metK (S-adenosylmethionine synthase), Klebsiella pneumoniae [B5XUA8]

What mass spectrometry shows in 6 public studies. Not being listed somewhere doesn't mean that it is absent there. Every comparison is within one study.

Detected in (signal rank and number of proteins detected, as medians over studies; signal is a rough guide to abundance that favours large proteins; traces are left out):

cultured cells: no. 190 of 1500 (6 studies, 35 to 350)

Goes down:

human serum vs RPMI 1640 medium (2 h) [Klebsiella pneumoniae strain 03-311-0071 bacterial cultures]: 1.5-fold (n=6)
human serum vs RPMI 1640 medium (2 h) [Klebsiella pneumoniae strain AJ055 bacterial cultures]: 1.5-fold (n=6)